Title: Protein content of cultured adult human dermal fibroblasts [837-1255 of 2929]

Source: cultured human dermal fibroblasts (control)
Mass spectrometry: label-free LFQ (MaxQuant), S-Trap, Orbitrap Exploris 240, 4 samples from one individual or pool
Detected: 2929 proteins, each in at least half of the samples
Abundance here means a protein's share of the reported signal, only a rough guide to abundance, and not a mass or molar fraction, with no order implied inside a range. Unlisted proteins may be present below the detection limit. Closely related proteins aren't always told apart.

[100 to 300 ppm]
ATP-binding cassette sub-family D member 3 (ABCD3) [P28288]
Cytosolic acyl coenzyme A thioester hydrolase (ACOT7) [O00154]
Peroxisomal acyl-coenzyme A oxidase 1 (ACOX1) [Q15067]
Fatty acid CoA ligase Acsl3 (ACSL3) [O95573]
Long-chain-fatty-acid--CoA ligase 4 (ACSL4) [O60488]
Beta-centractin (ACTR1B) [P42025]
Disintegrin and metalloproteinase domain-containing protein 10 (ADAM10) [O14672]
Alpha-adducin (ADD1) [P35611]
Gamma-adducin (ADD3) [Q9UEY8]
ADP-dependent glucokinase (ADPGK) [Q9BRR6]
Alkyldihydroxyacetonephosphate synthase, peroxisomal (AGPS) [O00116]
Type-1 angiotensin II receptor-associated protein (AGTRAP) [Q6RW13]
Adenosylhomocysteinase (AHCY) [P23526]
Apoptosis-inducing factor 1, mitochondrial (AIFM1) [O95831]
Aminoacyl tRNA synthase complex-interacting multifunctional protein 1 (AIMP1) [Q12904]
Adenylate kinase 2, mitochondrial (AK2) [P54819]
GTP:AMP phosphotransferase AK3, mitochondrial (AK3) [Q9UIJ7]
A-kinase anchor protein 12 (AKAP12) [Q02952]
Retinaldehyde dehydrogenase 3 (ALDH1A3) [P47895]
Aldehyde dehydrogenase X, mitochondrial (ALDH1B1) [P30837]
Mitochondrial 10-formyltetrahydrofolate dehydrogenase (ALDH1L2) [Q3SY69]
4-trimethylaminobutyraldehyde dehydrogenase (ALDH9A1) [P49189]
Fructose-bisphosphate aldolase C (ALDOC) [P09972]
Chitobiosyldiphosphodolichol beta-mannosyltransferase (ALG1) [Q9BT22]
THO complex subunit 4 (ALYREF) [Q86V81]
Anthrax toxin receptor 1 (ANTXR1) [Q9H6X2]
AP-1 complex subunit beta-1 (AP1B1) [Q10567]
AP-2 complex subunit alpha-2 (AP2A2) [O94973]
Acylamino-acid-releasing enzyme (APEH) [P13798]
Amyloid beta precursor like protein 2 (APLP2) [Q06481]
DCC-interacting protein 13-beta (APPL2) [Q8NEU8]
Rho GTPase-activating protein 1 (ARHGAP1) [Q07960]
ADP-ribosylation factor-like protein 8A (ARL8A) [Q96BM9]
Actin-related protein 2/3 complex subunit 3 (ARPC3) [O15145]
Bifunctional purine biosynthesis protein ATIC (ATIC) [P31939]
Atlastin-1 (ATL1) [Q8WXF7]
ATP synthase F(0) complex subunit g, mitochondrial (ATP5MG) [O75964]
ATP synthase F(0) complex subunit k, mitochondrial (ATP5MK) [Q96IX5]
ATP synthase peripheral stalk subunit d, mitochondrial (ATP5PD) [O75947]
V-type proton ATPase 116 kDa subunit a 1 (ATP6V0A1) [Q93050]
V-type proton ATPase subunit d 1 (ATP6V0D1) [P61421]
V-type proton ATPase subunit E 1 (ATP6V1E1) [P36543]
V-type proton ATPase subunit H (ATP6V1H) [Q9UI12]
BAG family molecular chaperone regulator 2 (BAG2) [O95816]
B-cell receptor-associated protein 29 (BCAP29) [Q9UHQ4]
BET1 homolog (BET1) [O15155]
Transcription factor BTF3 (BTF3) [P20290]
Mitotic checkpoint protein BUB3 (BUB3) [O43684]
eIF5-mimic protein 2 (BZW1) [Q7L1Q6]
Calcium/calmodulin-dependent protein kinase type II subunit delta (CAMK2D) [Q13557]
Calpain-1 catalytic subunit (CAPN1) [P07384]
F-actin-capping protein subunit alpha-2 (CAPZA2) [P47755]
Calpastatin (CAST) [P20810]
Carbonyl reductase [NADPH] 3 (CBR3) [O75828]
Cell cycle and apoptosis regulator protein 2 (CCAR2) [Q8N163]
CD276 antigen (CD276) [Q5ZPR3]
CDK5 regulatory subunit-associated protein 3 (CDK5RAP3) [Q96JB5]
Cofilin-2 (CFL2) [Q9Y281]
MICOS complex subunit MIC19 (CHCHD3) [Q9NX63]
CDGSH iron-sulfur domain-containing protein 1 (CISD1) [Q9NZ45]
H(+)/Cl(-) exchange transporter 7 (CLCN7) [P51798]
Putative lipid scramblase CLPTM1 (CLPTM1) [O96005]
Protein canopy homolog 3 (CNPY3) [Q9BT09]
Collagen alpha-2(V) chain (COL5A2) [P05997]
Cartilage oligomeric matrix protein (COMP) [P49747]
Coatomer subunit epsilon (COPE) [O14579]
Coactosin-like protein (COTL1) [Q14019]
Cytochrome c oxidase subunit 5B, mitochondrial (COX5B) [P10606]
Copine-1 (CPNE1) [Q99829]
Copine-3 (CPNE3) [O75131]
Cysteine-rich protein 2 (CRIP2) [P52943]
Rootletin (CROCC/CROCCP3) [Q5TZA2]
Exportin-2 (CSE1L) [P55060]
Cystatin-B (CSTB) [P04080]
C-terminal-binding protein 2 (CTBP2) [P56545]
Dipeptidyl peptidase 1 (CTSC) [P53634]
Cathepsin K (CTSK) [P43235]
Cullin-4B (CUL4B) [Q13620]
Cytochrome c1, heme protein, mitochondrial (CYC1) [P08574]
Disabled homolog 2 (DAB2) [P98082]
Aspartate--tRNA ligase, cytoplasmic (DARS1) [P14868]
Dynactin subunit 1 (DCTN1) [Q14203]
Dynactin subunit 2 (DCTN2) [Q13561]
N(G),N(G)-dimethylarginine dimethylaminohydrolase 1 (DDAH1) [O94760]
Putative hydrolase DDAH2 (DDAH2) [O95865]
DNA damage-binding protein 1 (DDB1) [Q16531]
DDRGK domain-containing protein 1 (DDRGK1) [Q96HY6]
Probable ATP-dependent RNA helicase DDX5 (DDX5) [P17844]
Probable ATP-dependent RNA helicase DDX6 (DDX6) [P26196]
Sphingolipid delta(4)-desaturase DES1 (DEGS1) [O15121]
Short-chain dehydrogenase/reductase 3 (DHRS3) [O75911]
DnaJ homolog subfamily A member 2 (DNAJA2) [O60884]
DnaJ homolog subfamily C member 10 (DNAJC10) [Q8IXB1]
Dipeptidyl peptidase 2 (DPP7) [Q9UHL4]
Dynein light chain 1, cytoplasmic (DYNLL1) [P63167]
3-beta-hydroxysteroid-Delta(8),Delta(7)-isomerase (EBP) [Q15125]
Endothelin-converting enzyme 1 (ECE1) [P42892]
Ethylmalonyl-CoA decarboxylase (ECHDC1) [Q9NTX5]
Enoyl-CoA delta isomerase 1, mitochondrial (ECI1) [P42126]
Enoyl-CoA delta isomerase 2 (ECI2) [O75521]
Enhancer of mRNA-decapping protein 4 (EDC4) [Q6P2E9]
Epidermal growth factor receptor (EGFR) [P00533]
Eukaryotic translation initiation factor 2A (EIF2A) [Q9BY44]
Eukaryotic translation initiation factor 2 subunit 1 (EIF2S1) [P05198]
Eukaryotic translation initiation factor 2 subunit 2 (EIF2S2) [P20042]
Eukaryotic translation initiation factor 3 subunit C (EIF3C/EIF3CL) [Q99613]
Eukaryotic translation initiation factor 3 subunit D (EIF3D) [O15371]
Eukaryotic translation initiation factor 3 subunit E (EIF3E) [P60228]
Eukaryotic translation initiation factor 3 subunit F (EIF3F) [O00303]
Eukaryotic translation initiation factor 3 subunit G (EIF3G) [O75821]
Eukaryotic translation initiation factor 3 subunit H (EIF3H) [O15372]
Eukaryotic translation initiation factor 3 subunit M (EIF3M) [Q7L2H7]
Eukaryotic initiation factor 4A-II (EIF4A2) [Q14240]
Eukaryotic translation initiation factor 4E (EIF4E) [P06730]
Eukaryotic translation initiation factor 4H (EIF4H) [Q15056]
Eukaryotic translation initiation factor 5 (EIF5) [P55010]
ELMO domain-containing protein 2 (ELMOD2) [Q8IZ81]
ER membrane protein complex subunit 1 (EMC1) [Q8N766]
Endoplasmic reticulum membrane protein complex subunit 7 (EMC7) [Q9NPA0]
Emerin (EMD) [P50402]
Bifunctional glutamate/proline--tRNA ligase (EPRS1) [P07814]
Endoplasmic reticulum-Golgi intermediate compartment protein 3 (ERGIC3) [Q9Y282]
Eukaryotic peptide chain release factor subunit 1 (ETF1) [P62495]
RNA-binding protein EWS (EWSR1) [Q01844]
Ezrin (EZR) [P15311]
Protein NOXP20 (FAM114A1) [Q8IWE2]
Protein FAM177A1 (FAM177A1) [Q8N128]
Tumor necrosis factor receptor superfamily member 6 (FAS) [P25445]
Fatty acid synthase (FASN) [P49327]
Fibrillin-1 (FBN1) [P35555]
Peptidyl-prolyl cis-trans isomerase FKBP14 (FKBP14) [Q9NWM8]
Peptidyl-prolyl cis-trans isomerase FKBP1A (FKBP1A) [P62942]
Peptidyl-prolyl cis-trans isomerase FKBP3 (FKBP3) [Q00688]
Peptidyl-prolyl cis-trans isomerase FKBP8 (FKBP8) [Q14318]
Flotillin-1 (FLOT1) [O75955]
Fibronectin type III domain-containing protein 3B (FNDC3B) [Q53EP0]
Ferritin light chain (FTL) [P02792]
Far upstream element-binding protein 1 (FUBP1) [Q96AE4]
Far upstream element-binding protein 3 (FUBP3) [Q96I24]
Ras GTPase-activating protein-binding protein 2 (G3BP2) [Q9UN86]
Gamma-aminobutyric acid receptor-associated protein-like 2 (GABARAPL2) [P60520]
Polypeptide N-acetylgalactosaminyltransferase 1 (GALNT1) [Q10472]
Polypeptide N-acetylgalactosaminyltransferase 2 (GALNT2) [Q10471]
Polypeptide N-acetylgalactosaminyltransferase 5 (GALNT5) [Q7Z7M9]
Rab GDP dissociation inhibitor alpha (GDI1) [P31150]
ATPase GET3 (GET3) [O43681]
Gamma-glutamyl hydrolase (GGH) [Q92820]
Beta-galactosidase (GLB1) [P16278]
Golgi-associated plant pathogenesis-related protein 1 (GLIPR2) [Q9H4G4]
Glycosyltransferase 8 domain-containing protein 2 (GLT8D2) [Q9H1C3]
Ganglioside GM2 activator (GM2A) [P17900]
Guanine nucleotide-binding protein G(I)/G(S)/G(T) subunit beta-2 (GNB2) [P62879]
Golgi integral membrane protein 4 (GOLIM4) [O00461]
Vesicle transport protein GOT1B (GOLT1B) [Q9Y3E0]
Golgi-associated PDZ and coiled-coil motif-containing protein (GOPC) [Q9HD26]
Golgi SNAP receptor complex member 2 (GOSR2) [O14653]
Glypican-1 (GPC1) [P35052]
Glycerol-3-phosphate dehydrogenase, mitochondrial (GPD2) [P43304]
Glyoxylate reductase/hydroxypyruvate reductase (GRHPR) [Q9UBQ7]
Histone H1.0 (H1-0) [P07305]
Histidine--tRNA ligase, cytoplasmic (HARS1) [P12081]
Hyaluronan synthase 1 (HAS1) [Q92839]
Histone deacetylase 2 (HDAC2) [Q92769]
Hepatoma-derived growth factor (HDGF) [P51858]
HLA class I histocompatibility antigen, B alpha chain (HLA-B) [P01889]
Heterogeneous nuclear ribonucleoprotein A/B (HNRNPAB) [Q99729]
Heterogeneous nuclear ribonucleoproteins C1/C2 (HNRNPC) [P07910]
Heterogeneous nuclear ribonucleoprotein D-like (HNRNPDL) [O14979]
Heterogeneous nuclear ribonucleoprotein F (HNRNPF) [P52597]
Heterogeneous nuclear ribonucleoprotein H2 (HNRNPH2) [P55795]
Heterogeneous nuclear ribonucleoprotein R (HNRNPR) [O43390]
Heterogeneous nuclear ribonucleoprotein U-like protein 1 (HNRNPUL1) [Q9BUJ2]
Heterochromatin protein 1-binding protein 3 (HP1BP3) [Q5SSJ5]
Hippocalcin-like protein 1 (HPCAL1) [P37235]
Estradiol 17-beta-dehydrogenase 11 (HSD17B11) [Q8NBQ5]
Putative heat shock protein HSP 90-beta 2 (HSP90AB2P) [Q58FF8]
Heat shock protein beta-6 (HSPB6) [O14558]
Heat shock protein 105 kDa (HSPH1) [Q92598]
Isoleucine--tRNA ligase, cytoplasmic (IARS1) [P41252]
Isoleucine--tRNA ligase, mitochondrial (IARS2) [Q9NSE4]
Protein-S-isoprenylcysteine O-methyltransferase (ICMT) [O60725]
Isocitrate dehydrogenase [NADP] cytoplasmic (IDH1) [O75874]
Isocitrate dehydrogenase [NAD] subunit alpha, mitochondrial (IDH3A) [P50213]
Interferon-induced protein with tetratricopeptide repeats 5 (IFIT5) [Q13325]
Scaffold protein ILK (ILK) [Q13418]
Integrin alpha-1 (ITGA1) [P56199]
Integrin beta-5 (ITGB5) [P18084]
Isovaleryl-CoA dehydrogenase, mitochondrial (IVD) [P26440]
Lysine--tRNA ligase (KARS1) [Q15046]
BTB/POZ domain-containing protein KCTD12 (KCTD12) [Q96CX2]
3-ketodihydrosphingosine reductase (KDSR) [Q06136]
Kinesin-1 heavy chain (KIF5B) [P33176]
Importin subunit alpha-4 (KPNA3) [O00505]
Laminin subunit gamma-1 (LAMC1) [P11047]
Ragulator complex protein LAMTOR2 (LAMTOR2) [Q9Y2Q5]
Ragulator complex protein LAMTOR4 (LAMTOR4) [Q0VGL1]
Mitochondrial proton/calcium exchanger protein (LETM1) [O95202]
Legumain (LGMN) [Q99538]
LIM domain and actin-binding protein 1 (LIMA1) [Q9UHB6]
Lamin-B2 (LMNB2) [Q03252]
Endoplasmic reticulum junction formation protein lunapark (LNPK) [Q9C0E8]
Lon protease homolog, mitochondrial (LONP1) [P36776]
Leupaxin (LPXN) [O60711]
Lanosterol synthase (LSS) [P48449]
Lumican (LUM) [P51884]
Cation-dependent mannose-6-phosphate receptor (M6PR) [P20645]
Dolichyl-diphosphooligosaccharide--protein glycosyltransferase subunit MAGT1 (MAGT1) [Q9H0U3]
Alpha-mannosidase 2 (MAN2A1) [Q16706]
Lysosomal alpha-mannosidase (MAN2B1) [O00754]
Microtubule-associated protein 1A (MAP1A) [P78559]
Mitogen-activated protein kinase kinase kinase kinase 4 (MAP4K4/MINK1/TNIK) [O95819]
Mitogen-activated protein kinase 1 (MAPK1) [P28482]
Myristoylated alanine-rich C-kinase substrate (MARCKS) [P29966]
S-adenosylmethionine synthase isoform type-2 (MAT2A) [P31153]
Matrin-3 (MATR3) [P43243]
Mitochondrial antiviral-signaling protein (MAVS) [Q7Z434]
Calcium uniporter protein, mitochondrial (MCU) [Q8NE86]
MTOR-associated protein MEAK7 (MEAK7) [Q6P9B6]
Lysosomal dipeptide transporter MFSD1 (MFSD1) [Q9H3U5]
Macrophage migration inhibitory factor (MIF) [P14174]
Myosin phosphatase Rho-interacting protein (MPRIP) [Q6WCQ1]
Matrix remodeling-associated protein 8 (MXRA8) [Q9BRK3]
Myosin regulatory light chain 12A (MYL12A/MYL12B) [P19105]
Unconventional myosin-Ib (MYO1B) [O43795]
Unconventional myosin-Ic (MYO1C) [O00159]
Alpha-N-acetylgalactosaminidase (NAGA) [P17050]
N-acetyl-D-glucosamine kinase (NAGK) [Q9UJ70]
Alpha-N-acetylglucosaminidase (NAGLU) [P54802]
N-acetylneuraminate-9-phosphate synthase (NANS) [Q9NR45]
Asparagine--tRNA ligase, cytoplasmic (NARS1) [O43776]
Nicastrin (NCSTN) [Q92542]
Protein NDRG1 (NDRG1) [Q92597]
NADH dehydrogenase [ubiquinone] 1 alpha subcomplex subunit 13 (NDUFA13) [Q9P0J0]
NADH dehydrogenase [ubiquinone] 1 alpha subcomplex subunit 9, mitochondrial (NDUFA9) [Q16795]
NADH dehydrogenase [ubiquinone] iron-sulfur protein 2, mitochondrial (NDUFS2) [O75306]
NADH dehydrogenase [ubiquinone] iron-sulfur protein 3, mitochondrial (NDUFS3) [O75489]
NADH dehydrogenase [ubiquinone] iron-sulfur protein 4, mitochondrial (NDUFS4) [O43181]
NADH dehydrogenase [ubiquinone] flavoprotein 1, mitochondrial (NDUFV1) [P49821]
Serine/threonine-protein kinase Nek7 (NEK7) [Q8TDX7]
NPC intracellular cholesterol transporter 1 (NPC1) [O15118]
Puromycin-sensitive aminopeptidase (NPEPPS) [P55786]
NAD(P)H dehydrogenase [quinone] 1 (NQO1) [P15559]
Neuropilin-1 (NRP1) [O14786]
Sterol-4-alpha-carboxylate 3-dehydrogenase, decarboxylating (NSDHL) [Q15738]
Nuclear migration protein nudC (NUDC) [Q9Y266]
Overexpressed in colon carcinoma 1 protein (OCC1) [Q8TAD7]
Oxysterol-binding protein-related protein 8 (OSBPL8) [Q9BZF1]
Prolyl 3-hydroxylase 3 (P3H3) [Q8IVL6]
Endoplasmic reticulum protein SC65 (P3H4) [Q92791]
Platelet-activating factor acetylhydrolase IB subunit beta (PAFAH1B1) [P43034]
Paralemmin-1 (PALM) [O75781]
Bifunctional 3'-phosphoadenosine 5'-phosphosulfate synthase 2 (PAPSS2) [O95340]
Alpha-parvin (PARVA) [Q9NVD7]
Phosphoenolpyruvate carboxykinase [GTP], mitochondrial (PCK2) [Q16822]
Programmed cell death 6-interacting protein (PDCD6IP) [Q8WUM4]
PDZ and LIM domain protein 1 (PDLIM1) [O00151]
PDZ and LIM domain protein 5 (PDLIM5) [Q96HC4]
PDZ and LIM domain protein 7 (PDLIM7) [Q9NR12]
6-phosphogluconate dehydrogenase, decarboxylating (PGD) [P52209]
Phospholipid scramblase 3 (PLSCR3) [Q9NRY6]
Plexin-B2 (PLXNB2) [O15031]
GDP-fucose protein O-fucosyltransferase 2 (POFUT2) [Q9Y2G5]
Inorganic pyrophosphatase (PPA1) [Q15181]
Inorganic pyrophosphatase 2, mitochondrial (PPA2) [Q9H2U2]
Protein phosphatase 1 regulatory subunit 12A (PPP1R12A) [O14974]
Serine/threonine-protein phosphatase 2A catalytic subunit beta isoform (PPP2CB) [P62714]
Protein arginine N-methyltransferase 1 (PRMT1) [Q99873]
Ribose-phosphate pyrophosphokinase 1 (PRPS1/PRPS1L1) [P60891]
Protein PRR14L (PRR14L) [Q5THK1]
Proteasome subunit beta type-2 (PSMB2) [P49721]
Proteasome subunit beta type-7 (PSMB7) [Q99436]
26S proteasome regulatory subunit 7 (PSMC2) [P35998]
26S proteasome regulatory subunit 6B (PSMC4) [P43686]
26S proteasome regulatory subunit 10B (PSMC6) [P62333]
26S proteasome non-ATPase regulatory subunit 12 (PSMD12) [O00232]
26S proteasome non-ATPase regulatory subunit 14 (PSMD14) [O00487]
26S proteasome non-ATPase regulatory subunit 3 (PSMD3) [O43242]
26S proteasome non-ATPase regulatory subunit 8 (PSMD8) [P48556]
Paraspeckle component 1 (PSPC1) [Q8WXF1]
Prothymosin alpha (PTMA) [P06454]
Tyrosine-protein phosphatase non-receptor type 1 (PTPN1) [P18031]
Transcriptional activator protein Pur-alpha (PURA) [Q00577]
Poliovirus receptor (PVR) [P15151]
Glycogen phosphorylase, brain form (PYGB) [P11216]
Ras-related protein Rab-13 (RAB13) [P51153]
Ras-related protein Rab-32 (RAB32) [Q13637]
Ras-related protein Rab-34 (RAB34) [Q9BZG1]
Ras-related protein Rab-5A (RAB5A) [P20339]
Ras-related protein Rab-5B (RAB5B) [P61020]
Ras-related protein Rab-8A (RAB8A) [P61006]
Ras-related protein Rab-9A (RAB9A) [P51151]
UV excision repair protein RAD23 homolog B (RAD23B) [P54727]
Ras-related protein Rap-2c (RAP2C) [Q9Y3L5]
Arginine--tRNA ligase, cytoplasmic (RARS1) [P54136]
Retinol dehydrogenase 10 (RDH10) [Q8IZV5]
Retinol dehydrogenase 11 (RDH11) [Q8TC12]
Reticulophagy regulator 3 (RETREG3) [Q86VR2]
All-trans-retinol 13,14-reductase (RETSAT) [Q6NUM9]
Oligoribonuclease, mitochondrial (REXO2) [Q9Y3B8]
Raftlin (RFTN1) [Q14699]
Rho-related GTP-binding protein RhoG (RHOG) [P84095]
Regulator of microtubule dynamics protein 3 (RMDN3) [Q96TC7]
E3 ubiquitin-protein ligase RNF213 (RNF213) [Q63HN8]
Large ribosomal subunit protein eL30 (RPL30) [P62888]
Large ribosomal subunit protein eL38 (RPL38) [P63173]
Large ribosomal subunit protein P2 (RPLP2) [P05387]
Small ribosomal subunit protein eS27 (RPS27) [P42677]
Ras-related GTP-binding protein C (RRAGC/RRAGD) [Q9HB90]
Ras suppressor protein 1 (RSU1) [Q15404]
RuvB-like 1 (RUVBL1) [Q9Y265]
RuvB-like 2 (RUVBL2) [Q9Y230]
Protein S100-A13 (S100A13) [Q99584]
Serine--tRNA ligase, cytoplasmic (SARS1) [P49591]
Secretory carrier-associated membrane protein 3 (SCAMP3) [O14828]
Secretory carrier-associated membrane protein 4 (SCAMP4) [Q969E2]
Saccharopine dehydrogenase-like oxidoreductase (SCCPDH) [Q8NBX0]
N-terminal kinase-like protein (SCYL1) [Q96KG9]
Stromal cell-derived factor 2 (SDF2) [Q99470]
Succinate dehydrogenase [ubiquinone] iron-sulfur subunit, mitochondrial (SDHB) [P21912]
Protein transport protein Sec24D (SEC24D) [O94855]
Protein sel-1 homolog 1 (SEL1L) [Q9UBV2]
Semaphorin-7A (SEMA7A) [O75326]
SERPINE1 mRNA-binding protein 1 (SERBP1) [Q8NC51]
Serine incorporator 1 (SERINC1) [Q9NRX5]
Leukocyte elastase inhibitor (SERPINB1) [P30740]
Plasminogen activator inhibitor 2 (SERPINB2) [P05120]
Splicing factor 3A subunit 1 (SF3A1) [Q15459]
Splicing factor 3A subunit 2 (SF3A2) [Q15428]
Sideroflexin-1 (SFXN1) [Q9H9B4]
Sideroflexin-3 (SFXN3) [Q9BWM7]
Beta-sarcoglycan (SGCB) [Q16585]
SH3 domain-binding glutamic acid-rich-like protein 3 (SH3BGRL3) [Q9H299]
SH3 domain-binding protein 4 (SH3BP4) [Q9P0V3]
Solute carrier family 12 member 4 (SLC12A4) [Q9UP95]
ADP/ATP translocase 1 (SLC25A4) [P12235]
Adenosine 3'-phospho 5'-phosphosulfate transporter 1 (SLC35B2) [Q8TB61]
Metal cation symporter ZIP14 (SLC39A14) [Q15043]
Zinc transporter SLC39A7 (SLC39A7) [Q92504]
Choline transporter-like protein 1 (SLC44A1) [Q8WWI5]
Large neutral amino acids transporter small subunit 1 (SLC7A5) [Q01650]
SRA stem-loop-interacting RNA-binding protein, mitochondrial (SLIRP) [Q9GZT3]
Sphingomyelin phosphodiesterase (SMPD1) [P17405]
U1 small nuclear ribonucleoprotein 70 kDa (SNRNP70) [P08621]
U1 small nuclear ribonucleoprotein A (SNRPA) [P09012]
Small nuclear ribonucleoprotein Sm D2 (SNRPD2) [P62316]
Small nuclear ribonucleoprotein-associated protein N (SNRPN/SNRPB) [P63162]
Sorting nexin-3 (SNX3) [O60493]
Sterol O-acyltransferase 1 (SOAT1) [P35610]
Serine palmitoyltransferase 1 (SPTLC1) [O15269]
Signal recognition particle 14 kDa protein (SRP14) [P37108]
Serine/arginine-rich splicing factor 1 (SRSF1) [Q07955]
Stimulator of interferon genes protein (STING1) [Q86WV6]
Stathmin (STMN1) [P16949]
Syntaxin-4 (STX4) [Q12846]
Syntaxin-5 (STX5) [Q13190]
Syntaxin-binding protein 3 (STXBP3) [O00186]
Activated RNA polymerase II transcriptional coactivator p15 (SUB1) [P53999]
Succinate--CoA ligase [ADP-forming] subunit beta, mitochondrial (SUCLA2) [Q9P2R7]
Succinate--CoA ligase [GDP-forming] subunit beta, mitochondrial (SUCLG2) [Q96I99]
Inactive C-alpha-formylglycine-generating enzyme 2 (SUMF2) [Q8NBJ7]
Small ubiquitin-related modifier 2 (SUMO2/SUMO4/SUMO3) [P61956]
Nesprin-1 (SYNE1) [Q8NF91]
Synaptopodin-2 (SYNPO2) [Q9UMS6]
Tapasin (TAPBP) [O15533]
TAR DNA-binding protein 43 (TARDBP) [Q13148]
Threonine--tRNA ligase 1, cytoplasmic (TARS1) [P26639]
Tax1-binding protein 3 (TAX1BP3) [O14907]
Transducin beta-like protein 2 (TBL2) [Q9Y4P3]
Transforming growth factor-beta-induced protein ig-h3 (TGFBI) [Q15582]
Mitochondrial import inner membrane translocase subunit TIM44 (TIMM44) [O43615]
Transmembrane 9 superfamily member 4 (TM9SF4) [Q92544]
Bax inhibitor 1 (TMBIM6) [P55061]
Calcium load-activated calcium channel (TMCO1) [Q9UM00]
Transmembrane emp24 domain-containing protein 1 (TMED1) [Q13445]
Transmembrane emp24 domain-containing protein 3 (TMED3) [Q9Y3Q3]
Transmembrane emp24 domain-containing protein 4 (TMED4) [Q7Z7H5]
Transmembrane emp24 domain-containing protein 5 (TMED5) [Q9Y3A6]
Transmembrane protein 106B (TMEM106B) [Q9NUM4]
Transmembrane protein 205 (TMEM205) [Q6UW68]
Transmembrane protein 47 (TMEM47) [Q9BQJ4]
Transmembrane protein 87A (TMEM87A) [Q8NBN3]
Lamina-associated polypeptide 2, isoform alpha (TMPO) [P42166]
Protein O-mannosyl-transferase TMTC3 (TMTC3) [Q6ZXV5]
Transportin-1 (TNPO1) [Q92973]
Mitochondrial import receptor subunit TOM40 homolog (TOMM40) [O96008]
Mitochondrial import receptor subunit TOM70 (TOMM70) [O94826]
Torsin-1A (TOR1A) [O14656]
Torsin-1A-interacting protein 1 (TOR1AIP1) [Q5JTV8]
Torsin-1A-interacting protein 2 (TOR1AIP2) [Q8NFQ8]
Tumor protein D54 (TPD52L2) [O43399]
Translocating chain-associated membrane protein 2 (TRAM2) [Q15035]
E3 ubiquitin-protein ligase TRIM32 (TRIM32) [Q13049]
Translin (TSN) [Q15631]
Protein tweety homolog 3 (TTYH3) [Q9C0H2]
Twinfilin-1 (TWF1) [Q12792]
Twinfilin-2 (TWF2) [Q6IBS0]
Thioredoxin, mitochondrial (TXN2) [Q99757]
Thioredoxin-like protein 1 (TXNL1) [O43396]
UDP-N-acetylhexosamine pyrophosphorylase (UAP1) [Q16222]
Ubiquitin-conjugating enzyme E2 N (UBE2N/UBE2NL) [P61088]
Ubiquitin-conjugating enzyme E2 variant 1 (UBE2V1) [Q13404]
E3 UFM1-protein ligase 1 (UFL1) [O94874]
Cytochrome b-c1 complex subunit Rieske, mitochondrial (UQCRFS1/UQCRFS1P1) [P47985]
General vesicular transport factor p115 (USO1) [O60763]
Ubiquitin carboxyl-terminal hydrolase 14 (USP14) [P54578]
Ubiquitin carboxyl-terminal hydrolase 5 (USP5) [P45974]
Utrophin (UTRN) [P46939]
Vesicle-associated membrane protein 7 (VAMP7) [P51809]
Valine--tRNA ligase (VARS1) [P26640]
Versican core protein (VCAN) [P13611]
Vitamin K epoxide reductase complex subunit 1-like protein 1 (VKORC1L1) [Q8N0U8]
Vacuolar protein sorting-associated protein 16 homolog (VPS16) [Q9H269]
Vacuolar protein sorting-associated protein 26A (VPS26A) [O75436]
Tryptophan--tRNA ligase, cytoplasmic (WARS1) [P23381]
WD repeat and FYVE domain-containing protein 1 (WDFY1) [Q8IWB7]
Wolframin (WFS1) [O76024]
Tyrosine-protein kinase Yes (YES1) [P07947]
Protein YIF1A (YIF1A) [O95070]
14-3-3 protein eta (YWHAH) [Q04917]